# Helicobacter pylori metN, Methionine import ATP-binding protein MetN

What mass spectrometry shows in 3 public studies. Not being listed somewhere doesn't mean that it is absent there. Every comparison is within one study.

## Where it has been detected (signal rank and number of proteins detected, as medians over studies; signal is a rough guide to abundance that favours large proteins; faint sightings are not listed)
cultured cells: rank 640 of 1100 (3 studies, 600 to 710)

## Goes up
shaving supernatant of live Helicobacter pylori strain J99 cells | trypsin shaving vs no trypsin, 20 min, unfixed cells | quantified only in trypsin 20 min (n=4)
shaving supernatant of live Helicobacter pylori strain J99 cells | trypsin shaving vs no trypsin, 30 min, unfixed cells | quantified only in trypsin 30 min (n=4)
shaving supernatant of live Helicobacter pylori strain J99 cells | trypsin shaving vs no trypsin, 30 min, PFA-fixed cells | quantified only in fixed trypsin 30 (n=4)